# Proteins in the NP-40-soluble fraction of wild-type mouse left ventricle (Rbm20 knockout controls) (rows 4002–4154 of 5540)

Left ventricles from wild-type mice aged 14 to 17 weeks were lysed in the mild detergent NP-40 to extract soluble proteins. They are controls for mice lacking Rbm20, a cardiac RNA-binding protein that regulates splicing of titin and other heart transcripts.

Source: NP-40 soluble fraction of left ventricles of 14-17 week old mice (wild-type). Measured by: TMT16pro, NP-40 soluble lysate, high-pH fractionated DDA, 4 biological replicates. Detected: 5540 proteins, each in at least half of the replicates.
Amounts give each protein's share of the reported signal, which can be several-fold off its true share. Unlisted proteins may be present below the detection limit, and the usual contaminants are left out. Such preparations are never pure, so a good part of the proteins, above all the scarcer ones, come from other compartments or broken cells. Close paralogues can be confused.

Eif4e2 Eukaryotic translation initiation factor 4E type 2 [Q8BMB3]; 13 ppm, known location: cytoplasm and p-body
Mgrn1 E3 ubiquitin-protein ligase MGRN1 [Q9D074]; 13 ppm, known location: early endosome and cytoplasm
Slc4a3 Anion exchange protein 3 [P16283]; 13 ppm, known location: cell membrane
Acsm5 Acyl-coenzyme A synthetase ACSM5, mitochondrial [Q8BGA8]; 13 ppm, known location: mitochondrion
Wwc2 Protein WWC2 [Q6NXJ0]; 13 ppm, known location: cytoplasm and cytosol
Unk RING finger protein unkempt homolog [Q8BL48]; 13 ppm, known location: cytoplasm
Rbm42 RNA-binding protein 42 [Q91V81]; 13 ppm, known location: nucleus and cytoplasm
Stk25 Serine/threonine-protein kinase 25 [Q9Z2W1]; 13 ppm, known location: cytoplasm and Golgi
Kcnq1 Potassium voltage-gated channel subfamily KQT member 1 [P97414]; 13 ppm, known location: cell membrane and cytoplasmic vesicle membrane
Tspan7 Tetraspanin-7 [Q62283]; 13 ppm, known location: membrane
Ighv3-6 Ig heavy chain V region 3-6 [P18531]; 13 ppm
Igkv13-84 Immunoglobulin kappa chain variable 13-84 [A0A140T8N3]; 13 ppm
Setd6 N-lysine methyltransferase SETD6 [Q9CWY3]; 13 ppm, known location: nucleus
Rsc1a1 Regulatory solute carrier protein family 1 member 1 [Q9ER99]; 13 ppm, known location: cell membrane and nucleus
Zswim8 Zinc finger SWIM domain-containing protein 8 [Q3UHH1]; 13 ppm, known location: cytoplasm and cytosol
Uprt Uracil phosphoribosyltransferase homolog [B1AVZ0]; 13 ppm, known location: cytoplasm and nucleus
Agt Angiotensinogen [P11859]; 13 ppm, known location: secreted
Zcrb1 Zinc finger CCHC-type and RNA-binding motif-containing protein 1 [Q9CZ96]; 13 ppm, known location: nucleus and nucleoplasm
Gfer FAD-linked sulfhydryl oxidase ALR [P56213]; 13 ppm, known location: mitochondrion
Mmp2 72 kDa type IV collagenase [P33434]; 13 ppm, known location: secreted and extracellular space
Slc25a34 Solute carrier family 25 member 34 [A2ADF7]; 13 ppm, known location: mitochondrion
Qsox2 Sulfhydryl oxidase 2 [Q3TMX7]; 13 ppm, known location: membrane
Xrcc4 DNA repair protein XRCC4 [Q924T3]; 13 ppm, known location: nucleus and chromosome
Tprkb EKC/KEOPS complex subunit Tprkb [Q8QZZ7]; 13 ppm, known location: cytoplasm and cytosol
Bcl2l1 Bcl-2-like protein 1 [Q64373]; 13 ppm, known location: mitochondrion and nucleus
Brms1l Breast cancer metastasis-suppressor 1-like protein [Q3U1T3]; 13 ppm, known location: nucleus
Asb14 Ankyrin repeat and SOCS box protein 14 [Q8C6Y6]; 13 ppm
Myh14 Myosin-14 [Q6URW6]; 13 ppm
Ecm1 Extracellular matrix protein 1 [Q61508]; 13 ppm, known location: secreted and extracellular space
Uchl3 Ubiquitin carboxyl-terminal hydrolase isozyme L3 [Q9JKB1]; 13 ppm, known location: cytoplasm
Ppp6r2 Serine/threonine-protein phosphatase 6 regulatory subunit 2 [Q8R3Q2]; 13 ppm, known location: cytoplasm
Mat2b Methionine adenosyltransferase 2 subunit beta [Q99LB6]; 13 ppm
Thoc2 THO complex subunit 2 [B1AZI6]; 13 ppm, known location: nucleus and cytoplasm
Plekha5 Pleckstrin homology domain-containing, family A member 5 [E9Q6H8]; 13 ppm
Lig3 DNA ligase 3 [P97386]; 13 ppm, known location: nucleus
Ddah1 N(G),N(G)-dimethylarginine dimethylaminohydrolase 1 [Q9CWS0]; 13 ppm
Rab28 Ras-related protein Rab-28 [Q99KL7]; 13 ppm, known location: cell membrane and cytoplasm
Prnp Major prion protein [P04925]; 13 ppm, known location: cell membrane and Golgi
Pcmtd2 Protein-L-isoaspartate O-methyltransferase domain-containing protein 2 [Q8BHD8]; 13 ppm, known location: cytoplasm
Phkg2 Phosphorylase b kinase gamma catalytic chain, liver/testis isoform [Q9DB30]; 13 ppm
Ctnnal1 Alpha-catulin [O88327]; 13 ppm, known location: cytoplasm and cytoskeleton
Rnaseh2b Ribonuclease H2 subunit B [Q80ZV0]; 13 ppm, known location: nucleus
Nbea Neurobeachin [Q9EPN1]; 13 ppm, known location: membrane and endomembrane system
Eml4 Echinoderm microtubule-associated protein-like 4 [Q3UMY5]; 13 ppm, known location: cytoplasm and cytoskeleton
Trappc2l Trafficking protein particle complex subunit 2-like protein [Q9JME7]; 13 ppm, known location: cytoplasm and perinuclear region
Ppp2r3d Serine/threonine-protein phosphatase 2A regulatory subunit B'' subunit delta [Q9Z176]; 13 ppm
Tsc2 Tuberin [Q61037]; 13 ppm, known location: lysosome and cytoplasm
Ssr4 Translocon-associated protein subunit delta [Q62186]; 13 ppm, known location: endoplasmic reticulum
Tmx1 Thioredoxin-related transmembrane protein 1 [Q8VBT0]; 13 ppm, known location: endoplasmic reticulum and mitochondrion
Shc1 SHC-transforming protein 1 [P98083]; 13 ppm, known location: cytoplasm and cell junction
Ppp1r14c Protein phosphatase 1 regulatory subunit 14C [Q8R4S0]; 13 ppm, known location: endomembrane system
Prmt9 Protein arginine N-methyltransferase 9 [Q3U3W5]; 13 ppm, known location: cytoplasm
Sqstm1 Sequestosome-1 [Q64337]; 12 ppm, known location: cytoplasmic vesicle and autophagosome
Mtnd1 NADH-ubiquinone oxidoreductase chain 1 [P03888]; 12 ppm, known location: mitochondrion
Znf691 Zinc finger protein 691 [Q3TDE8]; 12 ppm, known location: nucleus
Plbd1 Phospholipase B-like 1 [Q8VCI0]; 12 ppm, known location: lysosome
Stk4 Serine/threonine-protein kinase 4 [Q9JI11]; 12 ppm, known location: cytoplasm and nucleus
Strip1 Striatin-interacting protein 1 [Q8C079]; 12 ppm, known location: cytoplasm
Abcb6 ATP-binding cassette sub-family B member 6 [Q9DC29]; 12 ppm, known location: cell membrane and mitochondrion
Tfg TFG protein [Q9Z1A1]; 12 ppm
Mterf3 Transcription termination factor 3, mitochondrial [Q8R3J4]; 12 ppm, known location: mitochondrion
Alpl Alkaline phosphatase, tissue-nonspecific isozyme [P09242]; 12 ppm, known location: cell membrane and extracellular vesicle membrane
Man2a1 Alpha-mannosidase 2 [P27046]; 12 ppm, known location: Golgi
Gsta1 Glutathione S-transferase A1 [P13745]; 12 ppm
Nudt18 8-oxo-dGDP phosphatase NUDT18 [Q3U2V3]; 12 ppm
Cog3 Conserved oligomeric Golgi complex subunit 3 [Q8CI04]; 12 ppm, known location: Golgi
Abhd4 (Lyso)-N-acylphosphatidylethanolamine lipase [Q8VD66]; 12 ppm
Gp1ba Platelet glycoprotein Ib alpha chain [O35930]; 12 ppm, known location: membrane
Nup85 Nuclear pore complex protein Nup85 [Q8R480]; 12 ppm, known location: nucleus and nuclear pore complex
Mief2 Mitochondrial dynamics protein MID49 [Q5NCS9]; 12 ppm, known location: mitochondrion
Samd9l Sterile alpha motif domain-containing protein 9-like [Q69Z37]; 12 ppm, known location: early endosome and mitochondrion
Dgke Diacylglycerol kinase epsilon [Q9R1C6]; 12 ppm, known location: membrane and cytoplasm
AI182371 Expressed sequence AI182371 [A2AS37]; 12 ppm
Pon2 Serum paraoxonase/arylesterase 2 [Q62086]; 12 ppm, known location: membrane
Mterf4 Transcription termination factor 4, mitochondrial [Q8BVN4]; 12 ppm, known location: mitochondrion
Them6 Protein THEM6 [Q80ZW2]; 12 ppm, known location: secreted
Ano10 Anoctamin-10 [Q8BH79]; 12 ppm, known location: cell membrane
Mast4 Microtubule-associated serine/threonine-protein kinase 4 [Q811L6]; 12 ppm, known location: cytoplasm
Lemd2 LEM domain-containing protein 2 [Q6DVA0]; 12 ppm, known location: nucleus and cytoplasm
Loxl3 Lysyl oxidase homolog 3 [Q9Z175]; 12 ppm, known location: secreted and extracellular space
Znf143 Zinc finger protein 143 [O70230]; 12 ppm, known location: nucleus
Snx8 Sorting nexin-8 [Q8CFD4]; 12 ppm, known location: early endosome membrane
Uhrf2 E3 ubiquitin-protein ligase UHRF2 [Q7TMI3]; 12 ppm, known location: nucleus and chromosome
Ciapin1 Anamorsin [Q8WTY4]; 12 ppm, known location: cytoplasm and nucleus
Trappc3 Trafficking protein particle complex subunit 3 [O55013]; 12 ppm, known location: Golgi and endoplasmic reticulum
Rbbp9 Serine hydrolase RBBP9 [O88851]; 12 ppm
Coq10b Coenzyme Q-binding protein COQ10 homolog B, mitochondrial [Q3THF9]; 12 ppm, known location: mitochondrion
Fbxw5 F-box/WD repeat-containing protein 5 [Q9QXW2]; 12 ppm, known location: cytoplasm
Tmem186 Transmembrane protein 186 [Q9CR76]; 12 ppm, known location: mitochondrion
Vps51 Vacuolar protein sorting-associated protein 51 homolog [Q3UVL4]; 12 ppm, known location: Golgi and recycling endosome
Mdn1 Midasin [A2ANY6]; 12 ppm
Plod2 Procollagen-lysine,2-oxoglutarate 5-dioxygenase 2 [Q9R0B9]; 12 ppm, known location: rough endoplasmic reticulum membrane
Cox7a1 Cytochrome c oxidase subunit 7A1, mitochondrial [P56392]; 12 ppm, known location: mitochondrion
Gatad2a Transcriptional repressor p66 alpha [Q8CHY6]; 12 ppm, known location: nucleus and chromosome
Abca9 ATP-binding cassette sub-family A member 9 [Q8K449]; 12 ppm, known location: membrane
Chpt1 Cholinephosphotransferase 1 [Q8C025]; 12 ppm, known location: Golgi
Chmp1b2 Charged multivesicular body protein 1B2 [Q9CQD4]; 12 ppm, known location: cytoplasm and cytosol
Proc Vitamin K-dependent protein C [P33587]; 12 ppm, known location: secreted and Golgi
Ushbp1 Harmonin-binding protein USHBP1 [Q8R370]; 12 ppm
Baz1b Tyrosine-protein kinase BAZ1B [Q9Z277]; 12 ppm, known location: nucleus
Nutf2 Nuclear transport factor 2 [P61971]; 12 ppm, known location: cytoplasm and cytosol
Snap91 Clathrin coat assembly protein AP180 [Q61548]; 12 ppm, known location: cell membrane and membrane
Tbc1d12 TBC1 domain family member 12 [Q6A039]; 12 ppm, known location: endosome
Sco2 Protein SCO2 homolog, mitochondrial [Q8VCL2]; 12 ppm, known location: mitochondrion
Dnajc16 DnaJ homolog subfamily C member 16 [Q80TN4]; 12 ppm, known location: endoplasmic reticulum
Emilin1 EMILIN-1 [Q99K41]; 12 ppm, known location: secreted and extracellular space
Anapc2 Anaphase-promoting complex subunit 2 [Q8BZQ7]; 12 ppm
Rp2 Protein XRP2 [Q9EPK2]; 12 ppm, known location: cell membrane and cell projection
Trim34b E3 ubiquitin-protein ligase TRIM34B [K7N6K2]; 12 ppm, known location: cytoplasm and mitochondrion
Pex10 Peroxisome biogenesis factor 10 [B1AUE5]; 12 ppm, known location: peroxisome
Ap4e1 AP-4 complex subunit epsilon-1 [Q80V94]; 12 ppm, known location: Golgi
Macroh2a1 Core histone macro-H2A.1 [Q9QZQ8]; 12 ppm, known location: nucleus and chromosome
Ppil4 Peptidyl-prolyl cis-trans isomerase-like 4 [Q9CXG3]; 12 ppm, known location: nucleus
Tut4 Terminal uridylyltransferase 4 [B2RX14]; 12 ppm, known location: nucleus and cytoplasm
Emc7 Endoplasmic reticulum membrane protein complex subunit 7 [Q9EP72]; 12 ppm, known location: endoplasmic reticulum
Trmt6 tRNA (adenine(58)-N(1))-methyltransferase non-catalytic subunit TRM6 [Q8CE96]; 12 ppm, known location: nucleus
Sp1 Transcription factor Sp1 [O89090]; 12 ppm, known location: nucleus and cytoplasm
Map1a Microtubule-associated protein 1A [Q9QYR6]; 12 ppm, known location: cytoplasm and cytoskeleton
Pxmp2 Peroxisomal membrane protein 2 [P42925]; 12 ppm, known location: peroxisome
Mcee Methylmalonyl-CoA epimerase, mitochondrial [Q9D1I5]; 12 ppm, known location: mitochondrion
Myo6 Unconventional myosin-VI [Q64331]; 12 ppm, known location: Golgi and nucleus
Gtf3c1 General transcription factor 3C polypeptide 1 [Q8K284]; 12 ppm, known location: nucleus
Keap1 Kelch-like ECH-associated protein 1 [Q9Z2X8]; 12 ppm, known location: cytoplasm and nucleus
Stk11 Serine/threonine-protein kinase STK11 [Q9WTK7]; 12 ppm, known location: nucleus and cytoplasm
H1f10 H1 histone family, member X [Q80ZM5]; 12 ppm
Mospd1 Motile sperm domain-containing protein 1 [Q8VEL0]; 12 ppm, known location: endoplasmic reticulum and Golgi
Ddrgk1 DDRGK domain-containing protein 1 [Q80WW9]; 12 ppm, known location: endoplasmic reticulum
Ppp1r8 Nuclear inhibitor of protein phosphatase 1 [Q8R3G1]; 12 ppm, known location: nucleus
Mpp2 MAGUK p55 subfamily member 2 [Q9WV34]; 12 ppm, known location: cell projection and dendrite
Lrrn4 Leucine-rich repeat neuronal protein 4 [P59383]; 12 ppm, known location: membrane
Dph7 Diphthine methyltransferase [Q9CYU6]; 12 ppm
Psmb9 Proteasome subunit beta type-9 [P28076]; 12 ppm, known location: cytoplasm and nucleus
Usp48 Ubiquitin carboxyl-terminal hydrolase 48 [Q3V0C5]; 12 ppm, known location: cytoplasm and nucleus
Npc1 NPC intracellular cholesterol transporter 1 [O35604]; 12 ppm, known location: late endosome membrane and lysosome
Zfp37 Zinc finger protein 37 [P17141]; 12 ppm, known location: nucleus
Naa30 N-alpha-acetyltransferase 30 [Q8CES0]; 12 ppm, known location: cytoplasm and nucleus
Rbm12b2 RNA-binding protein 12B-B [Q66JV4]; 12 ppm
Spp2 Secreted phosphoprotein 24 [Q8K1I3]; 12 ppm, known location: secreted
Suds3 Sin3 histone deacetylase corepressor complex component SDS3 [Q8BR65]; 12 ppm, known location: nucleus
Vps8 Vacuolar protein sorting-associated protein 8 homolog [Q0P5W1]; 12 ppm
Inf2 Inverted formin-2 [Q0GNC1]; 12 ppm, known location: cytoplasm and perinuclear region
Mapk10 Mitogen-activated protein kinase 10 [Q61831]; 12 ppm, known location: cytoplasm and membrane
Rasa4 Ras GTPase-activating protein 4 [Q6PFQ7]; 12 ppm, known location: cytoplasm and cytosol
Rab9a Ras-related protein Rab-9A [Q9R0M6]; 12 ppm, known location: cell membrane and endoplasmic reticulum
Pabpn1 Polyadenylate-binding protein 2 [Q8CCS6]; 12 ppm, known location: cytoplasm and nucleus
Ltbp1 Latent-transforming growth factor beta-binding protein 1 [Q8CG19]; 12 ppm, known location: secreted and extracellular space
Ptgr1 Prostaglandin reductase 1 [Q91YR9]; 12 ppm, known location: cytoplasm
Tmem70 Transmembrane protein 70, mitochondrial [Q921N7]; 12 ppm, known location: mitochondrion
Ssc5d Soluble scavenger receptor cysteine-rich domain-containing protein SSC5D [Q8BV57]; 12 ppm, known location: secreted and cytoplasm
Ptdss1 Phosphatidylserine synthase 1 [Q99LH2]; 12 ppm, known location: endoplasmic reticulum
Sardh Sarcosine dehydrogenase, mitochondrial [Q99LB7]; 12 ppm, known location: mitochondrion
Itgb3 Integrin beta-3 [O54890]; 12 ppm, known location: cell membrane and cell projection
Wdr13 WD repeat-containing protein 13 [Q91V09]; 12 ppm, known location: nucleus